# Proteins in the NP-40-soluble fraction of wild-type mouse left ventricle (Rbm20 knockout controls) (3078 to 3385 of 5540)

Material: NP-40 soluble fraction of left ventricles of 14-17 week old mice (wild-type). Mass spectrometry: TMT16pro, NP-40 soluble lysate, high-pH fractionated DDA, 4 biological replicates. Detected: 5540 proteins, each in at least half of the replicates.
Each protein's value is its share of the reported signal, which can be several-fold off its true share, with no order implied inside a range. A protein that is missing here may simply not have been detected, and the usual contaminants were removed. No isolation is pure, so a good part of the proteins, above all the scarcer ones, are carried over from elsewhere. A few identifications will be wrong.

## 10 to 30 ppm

| Symbol | Protein |
| --- | --- |
| 2700097O09Rik | RIKEN cDNA 2700097O09 gene |
| Abcb1a | ATP-dependent translocase ABCB1 |
| Abhd12 | Lysophosphatidylserine lipase ABHD12 |
| Abtb2 | Ankyrin repeat and BTB/POZ domain-containing protein 2 |
| Acaca | Acetyl-CoA carboxylase 1 |
| Acap2 | Arf-GAP with coiled-coil, ANK repeat and PH domain-containing protein 2 |
| Acat2 | Acetyl-CoA acetyltransferase, cytosolic |
| Acsl6 | Long-chain-fatty-acid--CoA ligase 6 |
| Adamtsl4 | ADAMTS-like protein 4 |
| Adcy6 | Adenylate cyclase type 6 |
| Adgrf5 | Adhesion G protein-coupled receptor F5 |
| Afap1 | Actin filament-associated protein 1 |
| Afg3l1 | Mitochondrial inner membrane m-AAA protease component AFG3L1 |
| Agap3 | Arf-GAP with GTPase, ANK repeat and PH domain-containing protein 3 |
| Agk | Acylglycerol kinase, mitochondrial |
| Agtpbp1 | Cytosolic carboxypeptidase 1 |
| Akr1b8 | Aldose reductase-related protein 2 |
| Anapc1 | Anaphase-promoting complex subunit 1 |
| Ankmy2 | Ankyrin repeat and MYND domain-containing protein 2 |
| Aoc3 | Amine oxidase [copper-containing] 3 |
| Apom | Apolipoprotein M |
| Appl2 | DCC-interacting protein 13-beta |
| Arf4 | ADP-ribosylation factor 4 |
| Arglu1 | Arginine and glutamate-rich protein 1 |
| Arhgef10l | Rho guanine nucleotide exchange factor 10-like protein |
| Arhgef11 | Rho guanine nucleotide exchange factor (GEF) 11 |
| Arl1 | ADP-ribosylation factor-like protein 1 |
| Arl2 | ADP-ribosylation factor-like protein 2 |
| Asb8 | Ankyrin repeat and SOCS box protein 8 |
| Ascc3 | Activating signal cointegrator 1 complex subunit 3 |
| Atp2c1 | Calcium-transporting ATPase type 2C member 1 |
| Bag5 | BAG family molecular chaperone regulator 5 |
| Becn1 | Beclin-1 |
| Birc2 | Baculoviral IAP repeat-containing protein 2 |
| Borcs6 | BLOC-1-related complex subunit 6 |
| Brd4 | Bromodomain-containing protein 4 |
| Btd | Biotinidase |
| Bud31 | Protein BUD31 homolog |
| C1qtnf9 | Complement C1q and tumor necrosis factor-related protein 9 |
| C2 | Complement C2 |
| C2cd5 | C2 domain-containing protein 5 |
| Cacna1c | Voltage-dependent L-type calcium channel subunit alpha-1C |
| Camsap1 | Calmodulin-regulated spectrin-associated protein 1 |
| Ccdc127 | Coiled-coil domain-containing protein 127 |
| Ccdc6 | Coiled-coil domain-containing protein 6 |
| Ccn2 | CCN family member 2 |
| Ccny | Cyclin-Y |
| Ccz1 | Vacuolar fusion protein CCZ1 homolog |
| Cd81 | CD81 antigen |
| Cdadc1 | Cytidine and dCMP deaminase domain-containing protein 1 |
| Cdc123 | Translation initiation factor eIF2 assembly protein |
| Cdk11b | Cyclin-dependent kinase 11B |
| Cdk6 | Cyclin-dependent kinase 6 |
| Ces2e | Pyrethroid hydrolase Ces2e |
| Cfdp1 | Craniofacial development protein 1 |
| Chm | Rab proteins geranylgeranyltransferase component A 1 |
| Ciao1 | Probable cytosolic iron-sulfur protein assembly protein CIAO1 |
| Clptm1 | Putative lipid scramblase CLPTM1 |
| Cmpk1 | UMP-CMP kinase |
| Cnn2 | Calponin-2 |
| Cog1 | Conserved oligomeric Golgi complex subunit 1 |
| Col4a1 | Collagen alpha-1(IV) chain |
| Copz2 | Coatomer subunit zeta-2 |
| Cpeb3 | Cytoplasmic polyadenylation element-binding protein 3 |
| Cpn1 | Carboxypeptidase N catalytic chain |
| Cpne8 | Copine-8 |
| Crlf3 | Cytokine receptor-like factor 3 |
| Crnkl1 | Crooked neck-like protein 1 |
| Cryzl2 | Quinone oxidoreductase-like protein 2 |
| Cst3 | Cystatin-C |
| Ctbp1 | C-terminal-binding protein 1 |
| Ctdp1 | RNA polymerase II subunit A C-terminal domain phosphatase |
| Cul4b | Cullin-4B |
| Cxadr | Coxsackievirus and adenovirus receptor homolog |
| Dapk3 | Death-associated protein kinase 3 |
| Dcaf1 | DDB1- and CUL4-associated factor 1 |
| Ddc | Aromatic-L-amino-acid decarboxylase |
| Ddx39a | ATP-dependent RNA helicase DDX39A |
| Dip2b | Disco-interacting protein 2 homolog B |
| Dnttip2 | Deoxynucleotidyltransferase terminal-interacting protein 2 |
| Dpm1 | Dolichol-phosphate mannosyltransferase subunit 1 |
| Dpysl4 | Dihydropyrimidinase-related protein 4 |
| Dym | Dymeclin |
| Ebf3 | Transcription factor COE3 |
| Eef1akmt1 | EEF1A lysine methyltransferase 1 |
| Eif2ak2 | Interferon-induced, double-stranded RNA-activated protein kinase |
| Eif4enif1 | Eukaryotic translation initiation factor 4E transporter |
| Elmod2 | ELMO domain-containing protein 2 |
| Elob | Elongin-B |
| Elp3 | Elongator complex protein 3 |
| Enpp4 | Bis(5'-adenosyl)-triphosphatase enpp4 |
| Entpd1 | Ectonucleoside triphosphate diphosphohydrolase 1 |
| Entpd2 | Ectonucleoside triphosphate diphosphohydrolase 2 |
| Epn1 | Epsin-1 |
| Ewsr1 | RNA-binding protein EWS |
| Exosc8 | Exosome complex component RRP43 |
| Exosc9 | Exosome complex component RRP45 |
| F7 | Coagulation factor VII |
| F9 | Coagulation factor IX |
| Fam136a | Protein FAM136A |
| Fam185a | Protein FAM185A |
| Fam50a | Protein FAM50A |
| Farp2 | FERM, ARHGEF and pleckstrin domain-containing protein 2 |
| Fgd4 | FYVE, RhoGEF and PH domain-containing protein 4 |
| Fhip1a | FHF complex subunit HOOK-interacting protein 1A |
| Fmr1 | Fragile X messenger ribonucleoprotein 1 |
| Fnta | Protein farnesyltransferase/geranylgeranyltransferase type-1 subunit alpha |
| Fsd1l | FSD1-like protein |
| Ftl1 | Ferritin light chain 1 |
| Fto | Alpha-ketoglutarate-dependent dioxygenase FTO |
| Fuca2 | Plasma alpha-L-fucosidase |
| Gaa | Lysosomal alpha-glucosidase |
| Ganc | Neutral alpha-glucosidase C |
| Gba1 | Lysosomal acid glucosylceramidase |
| Gclc | Glutamate--cysteine ligase catalytic subunit |
| Glb1 | Beta-galactosidase |
| Gmpr2 | GMP reductase 2 |
| Gnb5 | Guanine nucleotide-binding protein subunit beta-5 |
| Gnl3 | Guanine nucleotide-binding protein-like 3 |
| Grb10 | Growth factor receptor-bound protein 10 |
| Gsk3a | Glycogen synthase kinase-3 alpha |
| Gsta3 | Glutathione S-transferase A3 |
| Gtpbp6 | Putative GTP-binding protein 6 |
| Guk1 | Guanylate kinase |
| Habp2 | Factor VII-activating protease |
| Habp4 | Intracellular hyaluronan-binding protein 4 |
| Hacl1 | 2-hydroxyacyl-CoA lyase 1 |
| Hdhd3 | Haloacid dehalogenase-like hydrolase domain-containing protein 3 |
| Herc1 | HECT and RLD domain-containing E3 ubiquitin protein ligase family member 1 |
| Hnrnph3 | Heterogeneous nuclear ribonucleoprotein H3 |
| Homer3 | Homer protein homolog 3 |
| Ifi47 | GTP-binding protein |
| Ifit2 | Interferon-induced protein with tetratricopeptide repeats 2 |
| Igkv12-41 | Immunoglobulin kappa chain variable 12-41 |
| Inpp5d | Phosphatidylinositol 3,4,5-trisphosphate 5-phosphatase 1 |
| Ints11 | Integrator complex subunit 11 |
| Ints2 | Integrator complex subunit 2 |
| Kdm2a | Lysine-specific demethylase 2A |
| Khsrp | Far upstream element-binding protein 2 |
| Kpna2 | Importin subunit alpha-1 |
| Krt19 | Keratin, type I cytoskeletal 19 |
| Krt8 | Keratin, type II cytoskeletal 8 |
| Lbr | Delta(14)-sterol reductase LBR |
| Llgl2 | LLGL scribble cell polarity complex component 2 |
| Lmf1 | Lipase maturation factor 1 |
| Lsm14a | Protein LSM14 homolog A |
| Lyrm4 | LYR motif-containing protein 4 |
| Map1lc3b | Microtubule-associated protein 1 light chain 3 beta |
| Map3k5 | Mitogen-activated protein kinase kinase kinase 5 |
| Mblac2 | Acyl-coenzyme A thioesterase MBLAC2 |
| Mcl1 | Induced myeloid leukemia cell differentiation protein Mcl-1 homolog |
| Mepce | 7SK snRNA methylphosphate capping enzyme |
| Mknk1 | MAP kinase-interacting serine/threonine-protein kinase 1 |
| Morc2a | ATPase MORC2A |
| Mov10 | Putative helicase MOV-10 |
| Mrpl46 | Large ribosomal subunit protein mL46 |
| Mrps21 | Small ribosomal subunit protein bS21m |
| Mrps25 | Small ribosomal subunit protein mS25 |
| Msh2 | DNA mismatch repair protein Msh2 |
| Mtmr9 | Myotubularin-related protein 9 |
| Naa50 | N-alpha-acetyltransferase 50 |
| Ncbp1 | Nuclear cap-binding protein subunit 1 |
| Nck2 | Cytoplasmic protein NCK2 |
| Ncln | BOS complex subunit NCLN |
| Nde1 | Nuclear distribution protein nudE homolog 1 |
| Ndufaf3 | NADH dehydrogenase [ubiquinone] 1 alpha subcomplex assembly factor 3 |
| Ndufv3 | NADH dehydrogenase [ubiquinone] flavoprotein 3, mitochondrial |
| Necap2 | Adaptin ear-binding coat-associated protein 2 |
| Nfib | Nuclear factor 1 B-type |
| Nfkb2 | Nuclear factor NF-kappa-B p100 subunit |
| Nmnat3 | Nicotinamide/nicotinic acid mononucleotide adenylyltransferase 3 |
| Nmt2 | Glycylpeptide N-tetradecanoyltransferase 2 |
| Nnt | NAD(P) transhydrogenase, mitochondrial |
| Nol7 | U3 small nucleolar RNA-associated protein NOL7 |
| Nop58 | Nucleolar protein 58 |
| Nudt4 | Diphosphoinositol polyphosphate phosphohydrolase 2 |
| Nudt8 | Mitochondrial coenzyme A diphosphatase NUDT8 |
| Ociad1 | OCIA domain-containing protein 1 |
| Osbpl2 | Oxysterol-binding protein-related protein 2 |
| Osbpl6 | Oxysterol-binding protein-related protein 6 |
| Pacs2 | Phosphofurin acidic cluster sorting protein 2 |
| Pals1 | Protein PALS1 |
| Papola | Poly(A) polymerase alpha |
| Parn | Poly(A)-specific ribonuclease PARN |
| Parp14 | Protein mono-ADP-ribosyltransferase PARP14 |
| Pcdh1 | Protocadherin 1 |
| Pctp | Phosphatidylcholine transfer protein |
| Pdcd10 | Programmed cell death protein 10 |
| Pdcl | Phosducin-like protein |
| Pde4a | 3',5'-cyclic-AMP phosphodiesterase 4A |
| Phactr2 | Phosphatase and actin regulator |
| Phactr4 | Phosphatase and actin regulator 4 |
| Phyhip | Phytanoyl-CoA hydroxylase-interacting protein |
| Phykpl | 5-phosphohydroxy-L-lysine phospho-lyase |
| Pi4k2a | Phosphatidylinositol 4-kinase type 2-alpha |
| Pklr | Pyruvate kinase PKLR |
| Pla2g6 | 85/88 kDa calcium-independent phospholipase A2 |
| Plcb1 | 1-phosphatidylinositol 4,5-bisphosphate phosphodiesterase beta-1 |
| Plcd3 | 1-phosphatidylinositol 4,5-bisphosphate phosphodiesterase delta-3 |
| Plxna1 | Plexin-A1 |
| Plxnb1 | Plexin-B1 |
| Pm20d1 | N-fatty-acyl-amino acid synthase/hydrolase PM20D1 |
| Poglut3 | Protein O-glucosyltransferase 3 |
| Polg2 | DNA polymerase subunit gamma-2 |
| Ppil2 | RING-type E3 ubiquitin-protein ligase PPIL2 |
| Ppp2r5b | Serine/threonine-protein phosphatase 2A 56 kDa regulatory subunit beta isoform |
| Ppp2r5c | Serine/threonine-protein phosphatase 2A 56 kDa regulatory subunit gamma isoform |
| Ppp4r3a | Serine/threonine-protein phosphatase 4 regulatory subunit 3A |
| Prdx4 | Peroxiredoxin-4 |
| Prelp | Prolargin |
| Prkra | Interferon-inducible double-stranded RNA-dependent protein kinase activator A |
| Prmt3 | Protein arginine N-methyltransferase 3 |
| Prpsap2 | Phosphoribosyl pyrophosphate synthase-associated protein 2 |
| Psmb10 | Proteasome subunit beta type-10 |
| Psmd9 | 26S proteasome non-ATPase regulatory subunit 9 |
| Psmg2 | Proteasome assembly chaperone 2 |
| Ptpn1 | Tyrosine-protein phosphatase non-receptor type 1 |
| Ptpn2 | Tyrosine-protein phosphatase non-receptor type 2 |
| Qtrt2 | Queuine tRNA-ribosyltransferase accessory subunit 2 |
| Rad23a | UV excision repair protein RAD23 homolog A |
| Rai14 | Ankycorbin |
| Rasal2 | RAS protein activator-like 2 |
| Rbfa | Putative ribosome-binding factor A, mitochondrial |
| Rbm25 | RNA-binding protein 25 |
| Rbm28 | RNA-binding protein 28 |
| Rela | Transcription factor p65 |
| Relch | RAB11-binding protein RELCH |
| Rgl2 | Ral guanine nucleotide dissociation stimulator-like 2 |
| Rnf114 | E3 ubiquitin-protein ligase RNF114 |
| Rnf20 | E3 ubiquitin-protein ligase BRE1A |
| Rnf207 | RING finger protein 207 |
| Rps6ka2 | Ribosomal protein S6 kinase alpha-2 |
| Rps6ka5 | Ribosomal protein S6 kinase alpha-5 |
| Rtf1 | RNA polymerase-associated protein RTF1 homolog |
| Sash1 | SAM and SH3 domain-containing protein 1 |
| Sbk1 | Serine/threonine-protein kinase SBK1 |
| Scaper | S phase cyclin A-associated protein in the ER |
| Scarb2 | Lysosome membrane protein 2 |
| Scfd2 | Sec1 family domain-containing protein 2 |
| Scly | Selenocysteine lyase |
| Scn5a | Sodium channel protein type 5 subunit alpha |
| Sdf2 | Stromal cell-derived factor 2 |
| Sdhaf1 | Succinate dehydrogenase assembly factor 1, mitochondrial |
| Sel1l | Protein sel-1 homolog 1 |
| Sesn1 | Sestrin-1 |
| Sf1 | Splicing factor 1 |
| Sfr1 | Swi5-dependent recombination DNA repair protein 1 homolog |
| Shoc2 | Leucine-rich repeat protein SHOC-2 |
| Slain2 | SLAIN motif-containing protein 2 |
| Slc4a1ap | Solute carrier family 4 (anion exchanger), member 1, adaptor protein |
| Smarcd2 | SWI/SNF-related matrix-associated actin-dependent regulator of chromatin subfamily D member 2 |
| Smco1 | Single-pass membrane and coiled-coil domain-containing protein 1 |
| Smg8 | Nonsense-mediated mRNA decay factor SMG8 |
| Smpd2 | Sphingomyelin phosphodiesterase 2 |
| Smpdl3a | Cyclic GMP-AMP phosphodiesterase SMPDL3A |
| Smpx | Small muscular protein |
| Sncg | Gamma-synuclein |
| Snx17 | Sorting nexin-17 |
| Sos1 | Son of sevenless homolog 1 |
| Sp110 | Sp110 nuclear body protein |
| Srsf10 | Serine/arginine-rich splicing factor 10 |
| Srsf4 | Serine/arginine-rich splicing factor 4 |
| Stoml2 | Stomatin-like protein 2, mitochondrial |
| Stx17 | Syntaxin-17 |
| Stx5 | Syntaxin-5 |
| Sulf2 | Extracellular sulfatase Sulf-2 |
| Tbc1d22a | TBC1 domain family member 22A |
| Tbc1d23 | TBC1 domain family member 23 |
| Tcap | Telethonin |
| Tead1 | Transcriptional enhancer factor TEF-1 |
| Tgtp2 | T-cell-specific guanine nucleotide triphosphate-binding protein 2 |
| Thg1l | Probable tRNA(His) guanylyltransferase |
| Tmed4 | Transmembrane emp24 domain-containing protein 4 |
| Tmem126a | Transmembrane protein 126A |
| Tom1l2 | TOM1-like protein 2 |
| Tomm40 | Mitochondrial import receptor subunit TOM40 homolog |
| Tor1aip1 | Torsin-1A-interacting protein 1 |
| Tor1aip2 | Torsin-1A-interacting protein 2 |
| Tor1b | Torsin-1B |
| Tor3a | Torsin-3A |
| Tpp1 | Tripeptidyl-peptidase 1 |
| Trak1 | Trafficking kinesin-binding protein 1 |
| Trio | Triple functional domain protein |
| Trmt2a | tRNA (uracil-5-)-methyltransferase homolog A |
| Trrap | Transformation/transcription domain-associated protein |
| Ttc5 | Tetratricopeptide repeat protein 5 |
| Tubb6 | Tubulin beta-6 chain |
| Tubg1 | Tubulin gamma-1 chain |
| U2surp | U2 snRNP-associated SURP motif-containing protein |
| Ubap2 | Ubiquitin-associated protein 2 |
| Ubfd1 | Ubiquitin domain-containing protein UBFD1 |
| Uqcc2 | Ubiquinol-cytochrome c reductase complex assembly factor 2 |
| Uqcrb | Cytochrome b-c1 complex subunit 7 |
| Use1 | Vesicle transport protein USE1 |
| Vipas39 | Spermatogenesis-defective protein 39 homolog |
| Vps53 | Vacuolar protein sorting-associated protein 53 homolog |
| Wapl | Wings apart-like protein homolog |
| Washc4 | WASH complex subunit 4 |
| Wdr20 | WD repeat-containing protein 20 |
| Wdr7 | WD repeat-containing protein 7 |
| Xrcc1 | DNA repair protein XRCC1 |
| Ylpm1 | YLP motif-containing protein 1 |
| Zc3h18 | Zinc finger CCCH domain-containing protein 18 |
| Zfp512b | Zinc finger protein 512B |
| Znf598 | E3 ubiquitin-protein ligase ZNF598 |
| Znf638 | Zinc finger protein 638 |
| Zng1 | Zinc-regulated GTPase metalloprotein activator 1 |
| Zpr1 | Zinc finger protein ZPR1 |